## FA 17:1

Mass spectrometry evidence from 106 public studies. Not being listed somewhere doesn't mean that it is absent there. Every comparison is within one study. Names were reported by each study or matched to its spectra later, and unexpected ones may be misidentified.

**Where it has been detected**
blood plasma (Homo sapiens): 23 studies
blood serum (Mus musculus): 12 studies
blood serum (Homo sapiens): 6 studies
blood plasma (Mus musculus): 6 studies
feces (Mus musculus): 5 studies
feces (Homo sapiens): 4 studies
cecal contents (Mus musculus): 4 studies
liver (Homo sapiens): 3 studies
liver (Mus musculus): 3 studies
lung (Mus musculus): 3 studies
cerebral cortex (Mus musculus): 3 studies
skeletal muscle (Bos taurus): 2 studies
heart (Mus musculus): 2 studies
skeletal muscle (Mus musculus): 2 studies
basal ganglia (Mus musculus): 2 studies
cerebellum (Mus musculus): 2 studies
hippocampus (Mus musculus): 2 studies
hypothalamus (Mus musculus): 2 studies
medulla (Mus musculus): 2 studies
midbrain (Mus musculus): 2 studies
olfactory bulb (Mus musculus): 2 studies
pons (Mus musculus): 2 studies
thalamus (Mus musculus): 2 studies
cecum (Mus musculus): 2 studies
colon contents (Mus musculus): 2 studies
blood plasma (Rattus norvegicus): 2 studies
right ventricle (Rattus norvegicus): 2 studies
feces (microbial community with Homo sapiens): 2 studies
follicular fluid (Bos taurus): 1 study
MDCK cells (Canis lupus familiaris): 1 study
mother bulb (Corydalis yanhusuo): 1 study
son bulb (Corydalis yanhusuo): 1 study
head (Drosophila melanogaster): 1 study
cultured cells (Eggerthella lenta): 1 study
cultured cells (Fusobacterium nucleatum): 1 study
scalp (Homo sapiens): 1 study
urine (Homo sapiens): 1 study
blood serum (Homo sapiens with Plasmodium falciparum): 1 study
intestinal lumen (Homo sapiens): 1 study
stool (Homo sapiens): 1 study
fallopian tube epithelial cells (Homo sapiens): 1 study
ovarian cancer cells (Homo sapiens): 1 study
amniotic fluid (Homo sapiens): 1 study
HCT116 spheroids (Homo sapiens): 1 study
HT-29 spheroids (Homo sapiens): 1 study
red blood cells (Homo sapiens): 1 study
blood (Homo sapiens): 1 study
mammary epithelial stem-like cells (Homo sapiens): 1 study
HT-1080 cells (Homo sapiens): 1 study
liver (Macaca fascicularis): 1 study
blood serum (Macaca fascicularis): 1 study
hepatic portal vein serum (Macaca fascicularis): 1 study
brain (Mesocricetus auratus): 1 study
juvenile whole animal (Metacarcinus magister): 1 study
whole animal (Metacarcinus magister): 1 study
adrenal gland (Mus musculus): 1 study
brown adipose tissue (Mus musculus): 1 study
ear skin (Mus musculus): 1 study
kidney (Mus musculus): 1 study
small intestine (Mus musculus): 1 study
white adipose tissue (Mus musculus): 1 study
brain (Mus musculus): 1 study
hindbrain (Mus musculus): 1 study
gastric antrum (Mus musculus): 1 study
gastric corpus (Mus musculus): 1 study
cecal contents (Mus musculus with Clostridioides difficile): 1 study
epididymal adipose tissue (Mus musculus): 1 study
blood (Mus musculus): 1 study
kidney cortex (Mus musculus): 1 study
blood plasma (Mus musculus with Plasmodium chabaudi): 1 study
cecum (Mus musculus with Escherichia coli): 1 study
blood serum (Mus musculus with Toxoplasma gondii): 1 study
cultured kidney cells (Mus musculus): 1 study
lung (Mus musculus with Mycobacterium tuberculosis): 1 study
colon mucosa (Mus musculus): 1 study
inguinal adipose tissue (Mus musculus): 1 study
perigonadal adipose tissue (Mus musculus): 1 study
proximal small intestine contents (Mus musculus): 1 study
mid small intestine contents (Mus musculus): 1 study
distal small intestine contents (Mus musculus): 1 study
cecal contents (Mus musculus with Tritrichomonas musculis): 1 study
cecum (Mus musculus with Tritrichomonas musculis): 1 study
blood serum (Mus musculus with Tritrichomonas musculis): 1 study
heart ventricle (Mus musculus): 1 study
feces (Mus musculus with Limosilactobacillus reuteri): 1 study
liver tumor (Mus musculus): 1 study
extensor digitorum longus muscle (Mus musculus): 1 study
soleus muscle (Mus musculus): 1 study
gastrocnemius muscle (Mus musculus): 1 study
CD8+ T cells (Mus musculus): 1 study
fruit (Phoenix dactylifera): 1 study
cultured cells (Trypanosoma brucei brucei): 1 study
stool culture (microbial community): 1 study

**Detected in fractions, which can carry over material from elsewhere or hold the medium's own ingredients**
cultured cells, membranes (Escherichia coli): 1 study
frontal cortex, extracellular vesicles (Homo sapiens): 1 study
gastric antrum, isolated glands (Mus musculus): 1 study
gastric corpus, isolated glands (Mus musculus): 1 study
heart, mitochondria (Mus musculus): 1 study
kidney cortex, mitochondria (Rattus norvegicus): 1 study

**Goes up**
72 h after total body irradiation vs before irradiation, in blood plasma of patients receiving hematopoietic stem cell transplantation: 1.5× (n=36)
immediately after moderate-intensity exercise vs before exercise, in blood plasma of untrained adult men in the moderate-intensity exercise arm: 2.8× (n=9)
3 h after moderate-intensity exercise vs before exercise, in blood plasma of untrained adult men in the moderate-intensity exercise arm: 6.9× (n=9)
3 h after sprint-interval exercise vs before exercise, in blood plasma of untrained adult men in the sprint-interval exercise arm: 4.7× (n=10)
high-fat high-sugar diet vs chow diet control, in peripheral blood serum of aged male cynomolgus macaques: 5.4× (n=3)
offspring high-fat diet vs control diet, mothers on control diet, in serum of adult male C57BL/6J mice: 2.4× (n=7)
immediately after race walking vs before exercise, in serum of male student race walkers: 2.3× (n=19)
G6pd knockout vs G6pd control, in activated splenic naive CD8+ T cells from male C57BL/6J mice, cultured with anti-CD3, anti-CD28 and IL-2 for 24 h: 2.6× (n=3)
30 h after C. difficile challenge vs before challenge, in cecal content of cefoperazone-treated adult C57BL/6 mice: 4.3× (n=7)
MIPS15 (1 µM, 5 h) vs DMSO, in cultured bloodstream-form Trypanosoma brucei brucei strain 427 cells: 2.4× (n=4)
48 h vs 6 h of growth in CHG medium, in anaerobic liquid cultures of Fusobacterium nucleatum (cells and medium): 2.4× (n=3)
48 h vs 6 h of growth in Mega medium, in anaerobic liquid cultures of Fusobacterium nucleatum (cells and medium): 2.4× (n=3)
exclusive enteral nutrition diet vs omnivore diet, in stool of healthy adult volunteers: 1.6× (n=10)
colorectal adenoma vs healthy controls, in human feces: 2.4× (n=30)
high-fat high-sugar diet vs chow diet control, in liver of aged male cynomolgus macaques: 3× (n=3)
db/db vs WT, both exposed to room air, in lungs of 10-week-old female db/db mice vs lungs of 10-week-old female WT C57BL/6J mice: 1.7× (n=8)
ozone vs air, both on control water, in lung tissue of adult male C57BL/6J mice: 1.6× (n=8)
high cholesterol/high fat diet vs normal diet, both wild type, in thioglycollate-elicited peritoneal macrophages of male mice: 8.7× (n=9)
high cholesterol/high fat diet vs normal diet, both Ldlr knockout, in thioglycollate-elicited peritoneal macrophages of male mice: 12× (n=9)
Ldlr knockout vs wild type, both on high cholesterol/high fat diet, in thioglycollate-elicited peritoneal macrophages of male mice: 1.7× (n=9)
pasture-finished vs grain-finished, in cooked pectoralis profundus muscle of Black Angus cattle: 2.4× (n=18)

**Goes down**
low-dose glucagon infusion 4 h vs before infusion, in blood plasma of healthy adults with overweight or obesity: 2.9× (n=11)
high-dose glucagon infusion 4 h vs before infusion, in blood plasma of healthy adults with overweight or obesity: 4.3× (n=10)
high-dose TP-252 vs control diet, in blood plasma of male F344 Pirc rats: 2.2× (n=7)
high-dose TP-252 plus naproxen vs control diet, in blood plasma of male F344 Pirc rats: 1.8× (n=7)
week 4 vs week 1 after diagnosis, in stool of people with primary Clostridioides difficile infection: 1.9× (n=36)
maturity period vs expansion period, in mother bulbs of field-grown Corydalis yanhusuo: 1.5× (n=3)
monocrotaline with vehicle vs control, in right ventricular free wall of adult male rats: 1.6× (n=10)
maturity period vs expansion period, in son bulbs of field-grown Corydalis yanhusuo: 1.7× (n=3)